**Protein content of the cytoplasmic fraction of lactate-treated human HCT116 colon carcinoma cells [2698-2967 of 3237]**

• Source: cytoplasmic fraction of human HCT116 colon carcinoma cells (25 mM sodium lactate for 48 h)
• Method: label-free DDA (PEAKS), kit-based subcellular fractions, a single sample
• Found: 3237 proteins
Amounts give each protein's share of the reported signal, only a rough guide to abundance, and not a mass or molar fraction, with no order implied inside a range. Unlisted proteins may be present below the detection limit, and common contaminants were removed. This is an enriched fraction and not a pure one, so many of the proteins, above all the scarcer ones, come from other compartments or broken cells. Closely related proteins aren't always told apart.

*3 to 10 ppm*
Gene,Protein id,Protein name,Known location
ABI2,Q9NYB9,Abl interactor 2,cytoplasm and nucleus
ACOT13,Q9NPJ3,Acyl-coenzyme A thioesterase 13,cytoplasm and cytosol
ACTR5,Q9H9F9,Actin-related protein 5,nucleus and cytoplasm
AGFG1,P52594,Arf-GAP domain and FG repeat-containing protein 1,nucleus and cytoplasmic vesicle
AGO1,Q9UL18,Protein argonaute-1,cytoplasm and p-body
AIFM2,Q9BRQ8,Ferroptosis suppressor protein 1,lipid droplet and cell membrane
ANKRD17,O75179,Ankyrin repeat domain-containing protein 17,cytoplasm and nucleus
ANKRD40,Q6AI12,Ankyrin repeat domain-containing protein 40,
ARHGEF10,O15013,Rho guanine nucleotide exchange factor 10,
ARHGEF2,Q92974,Rho guanine nucleotide exchange factor 2,cytoplasm and cytoskeleton
ATL3,Q6DD88,Atlastin-3,endoplasmic reticulum
ATPAF1,Q5TC12,ATP synthase mitochondrial F1 complex assembly factor 1,mitochondrion
C1orf52,Q8N6N3,UPF0690 protein C1orf52,
CAMK2G,Q13555,Calcium/calmodulin-dependent protein kinase type II subunit gamma,sarcoplasmic reticulum membrane
CASK,O14936,Peripheral plasma membrane protein CASK,nucleus and cytoplasm
CASP6,P55212,Caspase-6,cytoplasm and nucleus
CERT1,Q9Y5P4,Ceramide transfer protein,cytoplasm and Golgi
CETN2,P41208,Centrin-2,cytoplasm and cytoskeleton
CHUK,O15111,Inhibitor of nuclear factor kappa-B kinase subunit alpha,cytoplasm and nucleus
CLASP1,Q7Z460,CLIP-associating protein 1,cytoplasm and cytoskeleton
CLASRP,Q8N2M8,CLK4-associating serine/arginine rich protein,nucleus
CLK3,P49761,Dual specificity protein kinase CLK3,nucleus and cytoplasm
COG5,Q9UP83,Conserved oligomeric Golgi complex subunit 5,cytoplasm and cytosol
COMMD3,Q9UBI1,COMM domain-containing protein 3,cytoplasm and nucleus
CRTAP,O75718,Cartilage-associated protein,secreted and extracellular space
CUSTOS,Q96C57,Protein CUSTOS,nucleus
CUTC,Q9NTM9,Copper homeostasis protein cutC homolog,cytoplasm and nucleus
CWC22,Q9HCG8,Pre-mRNA-splicing factor CWC22 homolog,nucleus
DCTN3,O75935,Dynactin subunit 3,cytoplasm and cytoskeleton
DHX37,Q8IY37,Probable ATP-dependent RNA helicase DHX37,nucleus and nucleolus
DNAAF10,Q96MX6,Dynein axonemal assembly factor 10,dynein axonemal particle
DPYSL5,Q9BPU6,Dihydropyrimidinase-related protein 5,cytoplasm
DST,Q03001,Dystonin,cytoplasm and cytoskeleton
ELMO3,Q96BJ8,Engulfment and cell motility protein 3,cytoplasm
ENDOD1,O94919,Endonuclease domain-containing 1 protein,secreted
EPB41,P11171,Protein 4.1,cytoplasm and cytoskeleton
EXOC1,Q9NV70,Exocyst complex component 1,midbody and midbody ring
EYA3,Q99504,Protein phosphatase EYA3,cytoplasm and nucleus
FAM114A2,Q9NRY5,Protein FAM114A2,
FBXO38,Q6PIJ6,F-box only protein 38,cytoplasm and cytosol
FDFT1,P37268,Squalene synthase,endoplasmic reticulum
FHIT,P49789,Bis(5'-adenosyl)-triphosphatase,cytoplasm and mitochondrion
FLAD1,Q8NFF5,FAD synthase,mitochondrion and cytoplasm
FOXK2,Q01167,Forkhead box protein K2,nucleus and cytoplasm
GALNS,P34059,N-acetylgalactosamine-6-sulfatase,lysosome
GATAD2B,Q8WXI9,Transcriptional repressor p66-beta,nucleus and chromosome
GEMIN8,Q9NWZ8,Gem-associated protein 8,nucleus and gem
GET4,Q7L5D6,Golgi to ER traffic protein 4 homolog,cytoplasm and cytosol
GYG1,P46976,Glycogenin-1,cytoplasm and nucleus
HEATR6,Q6AI08,HEAT repeat-containing protein 6,
HIP1,O00291,Huntingtin-interacting protein 1,cytoplasm and nucleus
HMCES,Q96FZ2,Abasic site processing protein HMCES,chromosome
HSD17B8,Q92506,(3R)-3-hydroxyacyl-CoA dehydrogenase,mitochondrion
INTS2,Q9H0H0,Integrator complex subunit 2,nucleus and cytoplasm
JPT2,Q9H910,Jupiter microtubule associated homolog 2,cytoplasm and nucleus
KANK2,Q63ZY3,KN motif and ankyrin repeat domain-containing protein 2,cytoplasm and mitochondrion
KIF5A,Q12840,Kinesin heavy chain isoform 5A,cytoplasm and perinuclear region
KIFC1,Q9BW19,Kinesin-like protein KIFC1,nucleus and cytoplasm
KLC4,Q9NSK0,Kinesin light chain 4,cytoplasm and cytoskeleton
LCMT1,Q9UIC8,Leucine carboxyl methyltransferase 1,
LRRFIP2,Q9Y608,Leucine-rich repeat flightless-interacting protein 2,
MALSU1,Q96EH3,Mitochondrial assembly of ribosomal large subunit protein 1,mitochondrion
MECR,Q9BV79,"Enoyl-[acyl-carrier-protein] reductase, mitochondrial",mitochondrion and cytoplasm
MED14,O60244,Mediator of RNA polymerase II transcription subunit 14,nucleus
MED22,Q15528,Mediator of RNA polymerase II transcription subunit 22,nucleus
MED25,Q71SY5,Mediator of RNA polymerase II transcription subunit 25,nucleus
METTL14,Q9HCE5,N(6)-adenosine-methyltransferase non-catalytic subunit METTL14,nucleus
MRE11,P49959,Double-strand break repair protein MRE11,nucleus and chromosome
MRFAP1,Q9Y605,MORF4 family-associated protein 1,nucleus and cytoplasm
MRPL51,Q4U2R6,Large ribosomal subunit protein mL51,mitochondrion
MRPL57,Q9BQC6,Large ribosomal subunit protein mL63,mitochondrion
NAF1,Q96HR8,H/ACA ribonucleoprotein complex non-core subunit NAF1,cytoplasm and nucleus
NAXD,Q8IW45,ATP-dependent (S)-NAD(P)H-hydrate dehydratase,mitochondrion
NCOR2,Q9Y618,Nuclear receptor corepressor 2,nucleus
NEDD4L,Q96PU5,E3 ubiquitin-protein ligase NEDD4-like,cytoplasm and Golgi
NEPRO,Q6NW34,Nucleolus and neural progenitor protein,nucleus and nucleolus
NME3,Q13232,Nucleoside diphosphate kinase 3,mitochondrion and cytoplasm
NOP14,P78316,Nucleolar protein 14,nucleus and nucleolus
NT5DC2,Q9H857,5'-nucleotidase domain-containing protein 2,cytoplasm
NUDCD3,Q8IVD9,NudC domain-containing protein 3,
OCLN,Q16625,Occludin,cell membrane and cell junction
OGDHL,Q9ULD0,"2-oxoglutarate dehydrogenase-like, mitochondrial",mitochondrion
ORC4,O43929,Origin recognition complex subunit 4,nucleus
OTUD4,Q01804,OTU domain-containing protein 4,cytoplasm and nucleus
P3H1,Q32P28,Prolyl 3-hydroxylase 1,endoplasmic reticulum and secreted
PDE6D,O43924,"Retinal rod rhodopsin-sensitive cGMP 3',5'-cyclic phosphodiesterase subunit delta",cytoplasm and cytosol
PHLDB2,Q86SQ0,Pleckstrin homology-like domain family B member 2,cytoplasm and cell cortex
PKN1,Q16512,Serine/threonine-protein kinase N1,cytoplasm and nucleus
POLR1H,Q9P1U0,DNA-directed RNA polymerase I subunit RPA12,nucleus and nucleolus
PPM1B,O75688,Protein phosphatase 1B,cytoplasm and cytosol
PRPF39,Q86UA1,Pre-mRNA-processing factor 39,nucleus
QRSL1,Q9H0R6,"Glutamyl-tRNA(Gln) amidotransferase subunit A, mitochondrial",mitochondrion
RAB3B,P20337,Ras-related protein Rab-3B,cell membrane and Golgi
RBBP6,Q7Z6E9,E3 ubiquitin-protein ligase RBBP6,nucleus and nucleolus
RBFA,Q8N0V3,"Putative ribosome-binding factor A, mitochondrial",mitochondrion
RBM22,Q9NW64,Pre-mRNA-splicing factor RBM22,nucleus and cytoplasm
RHOC,P08134,Rho-related GTP-binding protein RhoC,cell membrane and cleavage furrow
RIMOC1,A6NDU8,RAB7A-interacting MON1-CCZ1 complex subunit 1,cytoplasm and cytosol
RPS6KA1,Q15418,Ribosomal protein S6 kinase alpha-1,nucleus and cytoplasm
RRAS2,P62070,Ras-related protein R-Ras2,cell membrane and Golgi
SEC24A,O95486,Protein transport protein Sec24A,cytoplasmic vesicle and copii-coated vesicle membrane
SENP3,Q9H4L4,Sentrin-specific protease 3,nucleus and nucleolus
SMYD3,Q9H7B4,Histone-lysine N-methyltransferase SMYD3,cytoplasm and nucleus
SSU72,Q9NP77,RNA polymerase II subunit A C-terminal domain phosphatase SSU72,nucleus and cytoplasm
TAF10,Q12962,Transcription initiation factor TFIID subunit 10,nucleus
THOC5,Q13769,THO complex subunit 5,nucleus and cytoplasm
THYN1,Q9P016,Thymocyte nuclear protein 1,nucleus
TM9SF4,Q92544,Transmembrane 9 superfamily member 4,membrane and Golgi
TMEM33,P57088,Transmembrane protein 33,endoplasmic reticulum and melanosome
TOX4,O94842,TOX high mobility group box family member 4,nucleus and chromosome
TRIOBP,Q9H2D6,TRIO and F-actin-binding protein,nucleus and cytoplasm
TRMT61A,Q96FX7,tRNA (adenine(58)-N(1))-methyltransferase catalytic subunit TRMT61A,nucleus
TTI2,Q6NXR4,TELO2-interacting protein 2,
TYMS,P04818,Thymidylate synthase,nucleus and cytoplasm
UBR1,Q8IWV7,E3 ubiquitin-protein ligase UBR1,cytoplasm and cytosol
WDR70,Q9NW82,WD repeat-containing protein 70,
YKT6,O15498,Synaptobrevin homolog YKT6,cytoplasm and cytosol
ZCRB1,Q8TBF4,Zinc finger CCHC-type and RNA-binding motif-containing protein 1,nucleus and nucleoplasm
ZFAND5,O76080,AN1-type zinc finger protein 5,cytoplasm

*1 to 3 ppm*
Symbol,Accession,Protein name,Known location
AARS2,Q5JTZ9,"Alanine--tRNA ligase, mitochondrial",mitochondrion
ACP6,Q9NPH0,Lysophosphatidic acid phosphatase type 6,mitochondrion
AFG2A,Q8NB90,ATPase family gene 2 protein homolog A,cytoplasm and mitochondrion
AGO2,Q9UKV8,Protein argonaute-2,cytoplasm and p-body
AIRIM,Q9NX04,AFG2-interacting ribosome maturation factor,nucleus and cytoplasm
ANAPC5,Q9UJX4,Anaphase-promoting complex subunit 5,nucleus and cytoplasm
ANKS1A,Q92625,Ankyrin repeat and SAM domain-containing protein 1A,cytoplasm and cell projection
ANKZF1,Q9H8Y5,tRNA endonuclease ANKZF1,cytoplasm
AP2S1,P53680,AP-2 complex subunit sigma,cell membrane and membrane
APOBEC3F,Q8IUX4,DNA dC->dU-editing enzyme APOBEC-3F,cytoplasm and p-body
ARFIP2,P53365,Arfaptin-2,Golgi
ARL2BP,Q9Y2Y0,ADP-ribosylation factor-like protein 2-binding protein,cytoplasm and mitochondrion
ARL6IP5,O75915,PRA1 family protein 3,endoplasmic reticulum and cell membrane
ASPSCR1,Q9BZE9,Tether containing UBX domain for GLUT4,endomembrane system and endoplasmic reticulum
ATG16L1,Q676U5,Autophagy-related protein 16-1,cytoplasm and preautophagosomal structure membrane
ATG3,Q9NT62,Ubiquitin-like-conjugating enzyme ATG3,cytoplasm
BAD,Q92934,Bcl2-associated agonist of cell death,mitochondrion and cytoplasm
BAX,Q07812,Apoptosis regulator BAX,mitochondrion and cytoplasm
BCKDK,O14874,Branched-chain alpha-ketoacid dehydrogenase kinase,mitochondrion
CAB39,Q9Y376,Calcium-binding protein 39,cytoplasm
CACTIN,Q8WUQ7,Splicing factor Cactin,nucleus and cytoplasm
CCDC25,Q86WR0,Coiled-coil domain-containing protein 25,cell membrane and endomembrane system
CCNK,O75909,Cyclin-K,nucleus
CCNT1,O60563,Cyclin-T1,nucleus
CDC16,Q13042,Cell division cycle protein 16 homolog,cytoplasm and cytoskeleton
CGGBP1,Q9UFW8,CGG triplet repeat-binding protein 1,nucleus
CHAMP1,Q96JM3,Chromosome alignment-maintaining phosphoprotein 1,nucleus and chromosome
COG1,Q8WTW3,Conserved oligomeric Golgi complex subunit 1,Golgi
COG7,P83436,Conserved oligomeric Golgi complex subunit 7,Golgi
CRNKL1,Q9BZJ0,Crooked neck-like protein 1,nucleus
CST3,P01034,Cystatin-C,secreted
CTSL,P07711,Procathepsin L,lysosome and apical cell membrane
DCAF11,Q8TEB1,DDB1- and CUL4-associated factor 11,
DDX49,Q9Y6V7,Probable ATP-dependent RNA helicase DDX49,nucleus and nucleolus
DDX51,Q8N8A6,ATP-dependent RNA helicase DDX51,nucleus and nucleolus
DNAJC17,Q9NVM6,DnaJ homolog subfamily C member 17,cytoplasm and nucleus
EIF1AD,Q8N9N8,Probable RNA-binding protein EIF1AD,nucleus
EIF2B5,Q13144,Translation initiation factor eIF2B subunit epsilon,cytoplasm and cytosol
EIF4G3,O43432,Eukaryotic translation initiation factor 4 gamma 3,
EPHB2,P29323,Ephrin type-B receptor 2,cell membrane and cell projection
EPN2,O95208,Epsin-2,cytoplasm and cytoplasmic vesicle
ERCC3,P19447,General transcription and DNA repair factor IIH helicase/translocase subunit XPB,nucleus
FANCI,Q9NVI1,Fanconi anemia group I protein,nucleus and cytoplasm
FASTKD2,Q9NYY8,"FAST kinase domain-containing protein 2, mitochondrial",mitochondrion
FNBP4,Q8N3X1,Formin-binding protein 4,
GCDH,Q92947,"Glutaryl-CoA dehydrogenase, mitochondrial",mitochondrion
GGA2,Q9UJY4,ADP-ribosylation factor-binding protein GGA2,Golgi and endosome membrane
GNL2,Q13823,Nucleolar GTP-binding protein 2,nucleus and nucleolus
GTF2H2C,Q6P1K8,General transcription factor IIH subunit 2-like protein,nucleus
GUSB,P08236,Beta-glucuronidase,lysosome
HEXIM2,Q96MH2,Protein HEXIM2,nucleus
HMGN5,P82970,High mobility group nucleosome-binding domain-containing protein 5,nucleus
HMOX2,P30519,Heme oxygenase 2,microsome membrane and endoplasmic reticulum
HOOK2,Q96ED9,Protein Hook homolog 2,cytoplasm and cytoskeleton
HSP90AB3P,Q58FF7,Putative heat shock protein HSP 90-beta-3,cytoplasm
INTS11,Q5TA45,Integrator complex subunit 11,nucleus and cytoplasm
INTS7,Q9NVH2,Integrator complex subunit 7,nucleus and chromosome
ISY1,Q9ULR0,Pre-mRNA-splicing factor ISY1 homolog,nucleus
JAG1,P78504,Protein jagged-1,membrane and cell membrane
KDF1,Q8NAX2,Keratinocyte differentiation factor 1,cytoplasm and cell junction
KNOP1,Q1ED39,Lysine-rich nucleolar protein 1,nucleus and nucleolus
L2HGDH,Q9H9P8,"L-2-hydroxyglutarate dehydrogenase, mitochondrial",mitochondrion
LZIC,Q8WZA0,Protein LZIC,
LZTFL1,Q9NQ48,Leucine zipper transcription factor-like protein 1,cytoplasm
MANBA,O00462,Beta-mannosidase,lysosome
MAP2K4,P45985,Dual specificity mitogen-activated protein kinase kinase 4,cytoplasm and nucleus
MAPK9,P45984,Mitogen-activated protein kinase 9,cytoplasm and nucleus
MED1,Q15648,Mediator of RNA polymerase II transcription subunit 1,nucleus
MED12,Q93074,Mediator of RNA polymerase II transcription subunit 12,nucleus
MED17,Q9NVC6,Mediator of RNA polymerase II transcription subunit 17,nucleus
MED23,Q9ULK4,Mediator of RNA polymerase II transcription subunit 23,nucleus
MORC2,Q9Y6X9,ATPase MORC2,nucleus and cytoplasm
MYH11,P35749,Myosin-11,melanosome
NAA20,P61599,N-alpha-acetyltransferase 20,cytoplasm and nucleus
NECAP2,Q9NVZ3,Adaptin ear-binding coat-associated protein 2,cytoplasmic vesicle and clathrin-coated vesicle membrane
NEDD1,Q8NHV4,Protein NEDD1,cytoplasm and cytoskeleton
NEIL2,Q969S2,Endonuclease 8-like 2,nucleus
NKTR,P30414,NK-tumor recognition protein,cell membrane
NMNAT1,Q9HAN9,Nicotinamide/nicotinic acid mononucleotide adenylyltransferase 1,nucleus
NOA1,Q8NC60,Nitric oxide-associated protein 1,mitochondrion
NOL7,Q9UMY1,U3 small nucleolar RNA-associated protein NOL7,nucleus and nucleolus
NOM1,Q5C9Z4,Nucleolar MIF4G domain-containing protein 1,nucleus and nucleolus
NUP88,Q99567,Nuclear pore complex protein Nup88,nucleus and nuclear pore complex
OSBPL10,Q9BXB5,Oxysterol-binding protein-related protein 10,cytoplasm and cytoskeleton
PARD3,Q8TEW0,Partitioning defective 3 homolog,cytoplasm and endomembrane system
PARVA,Q9NVD7,Alpha-parvin,cell junction and focal adhesion
PIP4K2B,P78356,Phosphatidylinositol 5-phosphate 4-kinase type-2 beta,endoplasmic reticulum and cell membrane
PLOD3,O60568,Multifunctional procollagen lysine hydroxylase and glycosyltransferase LH3,rough endoplasmic reticulum and endoplasmic reticulum
PNKP,Q96T60,Bifunctional polynucleotide phosphatase/kinase,nucleus and chromosome
PNPLA2,Q96AD5,Patatin-like phospholipase domain-containing protein 2,lipid droplet and cell membrane
POLA1,P09884,DNA polymerase alpha catalytic subunit,nucleus and cytoplasm
POLR2M,Q6EEV4,"DNA-directed RNA polymerase II subunit GRINL1A, isoforms 4/5",
PPFIA1,Q13136,Liprin-alpha-1,cytoplasm and cell cortex
PPP2R5E,Q16537,Serine/threonine-protein phosphatase 2A 56 kDa regulatory subunit epsilon isoform,cytoplasm
PPP6R2,O75170,Serine/threonine-protein phosphatase 6 regulatory subunit 2,cytoplasm
PRNP,P04156,Major prion protein,cell membrane and Golgi
PTBP3,O95758,Polypyrimidine tract-binding protein 3,
PTPMT1,Q8WUK0,Phosphatidylglycerophosphatase and protein-tyrosine phosphatase 1,mitochondrion
RAB18,Q9NP72,Ras-related protein Rab-18,endoplasmic reticulum and Golgi
RAB3D,O95716,Ras-related protein Rab-3D,cell membrane
RB1,P06400,Retinoblastoma-associated protein,nucleus and cytoplasm
RGS10,O43665,Regulator of G-protein signaling 10,cytoplasm and cytosol
RIF1,Q5UIP0,Telomere-associated protein RIF1,nucleus and chromosome
RIN1,Q13671,Ras and Rab interactor 1,cytoplasm and membrane
RPP14,O95059,Ribonuclease P protein subunit p14,nucleus and nucleolus
RRP7A,Q9Y3A4,Ribosomal RNA-processing protein 7 homolog A,nucleus and nucleolus
RTN3,O95197,Reticulon-3,endoplasmic reticulum and Golgi
SAP30,O75446,Histone deacetylase complex subunit SAP30,nucleus
SAR1B,Q9Y6B6,Small COPII coat GTPase SAR1B,endoplasmic reticulum and Golgi
SDHAF2,Q9NX18,"Succinate dehydrogenase assembly factor 2, mitochondrial",mitochondrion
SEC14L4,Q9UDX3,SEC14-like protein 4,
SEC24D,O94855,Protein transport protein Sec24D,cytoplasmic vesicle and copii-coated vesicle membrane
SEPTIN6,Q14141,Septin-6,cytoplasm and cytoskeleton
SETDB1,Q15047,Histone-lysine N-methyltransferase SETDB1,nucleus and cytoplasm
SH3PXD2B,A1X283,SH3 and PX domain-containing protein 2B,cytoplasm and cell projection
SIRT1,Q96EB6,NAD-dependent protein deacetylase sirtuin-1,nucleus and pml body
SMAD4,Q13485,Mothers against decapentaplegic homolog 4,cytoplasm and nucleus
SP3,Q02447,Transcription factor Sp3,nucleus and pml body
SRPRA,P08240,Signal recognition particle receptor subunit alpha,endoplasmic reticulum
SRSF8,Q9BRL6,Serine/arginine-rich splicing factor 8,nucleus
SSH3,Q8TE77,Protein phosphatase Slingshot homolog 3,cytoplasm and cytoskeleton
STRN,O43815,Striatin,cytoplasm and membrane
SUGP2,Q8IX01,SURP and G-patch domain-containing protein 2,nucleus
TAOK1,Q7L7X3,Serine/threonine-protein kinase TAO1,cytoplasm
TARBP2,Q15633,RISC-loading complex subunit TARBP2,cytoplasm and perinuclear region
TBC1D10B,Q4KMP7,TBC1 domain family member 10B,cytoplasm and cell membrane
TCEAL4,Q96EI5,Transcription elongation factor A protein-like 4,nucleus
TFB1M,Q8WVM0,"Dimethyladenosine transferase 1, mitochondrial",mitochondrion
TFIP11,Q9UBB9,Tuftelin-interacting protein 11,cytoplasm and nucleus
THOC1,Q96FV9,THO complex subunit 1,nucleus and nucleoplasm
TK1,P04183,"Thymidine kinase, cytosolic",cytoplasm
TM9SF3,Q9HD45,Transmembrane 9 superfamily member 3,membrane
TMED5,Q9Y3A6,Transmembrane emp24 domain-containing protein 5,endoplasmic reticulum and Golgi
TNFAIP2,Q03169,Tumor necrosis factor alpha-induced protein 2,
TNRC6B,Q9UPQ9,Trinucleotide repeat-containing gene 6B protein,cytoplasm and p-body
TOE1,Q96GM8,Target of EGR1 protein 1,nucleus and nucleolus
TPM1,P09493,Tropomyosin alpha-1 chain,cytoplasm and cytoskeleton
TRAPPC12,Q8WVT3,Trafficking protein particle complex subunit 12,endoplasmic reticulum and nucleus
TSPAN1,O60635,Tetraspanin-1,cell membrane and lysosome
TTC19,Q6DKK2,"Tetratricopeptide repeat protein 19, mitochondrial",mitochondrion
UBQLNL,Q8IYU4,Ubiquilin-like protein,
UCK2,Q9BZX2,Uridine-cytidine kinase 2,
UNC119,Q13432,Protein unc-119 homolog A,cytoplasm and cytoskeleton
UNK,Q9C0B0,RING finger protein unkempt homolog,cytoplasm
VPS13C,Q709C8,Intermembrane lipid transfer protein VPS13C,mitochondrion and lipid droplet
VTI1A,Q96AJ9,Vesicle transport through interaction with t-SNAREs homolog 1A,cytoplasmic vesicle and Golgi
VWA8,A3KMH1,von Willebrand factor A domain-containing protein 8,mitochondrion and peroxisome
WASHC4,Q2M389,WASH complex subunit 4,early endosome
WDR89,Q96FK6,WD repeat-containing protein 89,
YY1,P25490,Transcriptional repressor protein YY1,nucleus
ZC3H13,Q5T200,Zinc finger CCCH domain-containing protein 13,nucleus and nucleoplasm